## PP_3693 (Transcriptional regulator MvaT, P16 subunit) in Pseudomonas putida

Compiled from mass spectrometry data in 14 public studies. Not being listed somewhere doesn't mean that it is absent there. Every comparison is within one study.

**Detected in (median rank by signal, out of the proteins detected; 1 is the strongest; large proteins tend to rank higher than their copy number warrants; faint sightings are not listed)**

- cultured cells  #530 of 2000 (14 studies, middle half 450 to 610)

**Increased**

- 30 mM NaF vs no NaF in PP_3125 deletion — Pseudomonas putida KT2440 cells in early exponential growth — 2.1-fold (n=3)
- 0.2 mM NaF vs no NaF in crcB deletion — Pseudomonas putida KT2440 cells in early exponential growth — 1.5-fold (n=3)

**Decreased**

- isoprenol vs no isoprenol — Pseudomonas putida KT2440 strain HGL0638 cultured in M9 glucose medium — 1.6-fold (n=3)
- CRISPRi PP_0368+PP_0528+PP_0812 vs control strain — Pseudomonas putida KT2440 CRISPRi strains engineered for isoprenol production — 1.5-fold (n=3)
- CRISPRi PP_0368+PP_0751+PP_0812 vs control strain — Pseudomonas putida KT2440 CRISPRi strains engineered for isoprenol production — 1.8-fold (n=3)
- CRISPRi PP_0368+PP_0751+PP_0813 vs control strain — Pseudomonas putida KT2440 CRISPRi strains engineered for isoprenol production — 1.8-fold (n=3)
- CRISPRi PP_0368+PP_0751+PP_4189 vs control strain — Pseudomonas putida KT2440 CRISPRi strains engineered for isoprenol production — 1.7-fold (n=3); this study has 3 more such comparisons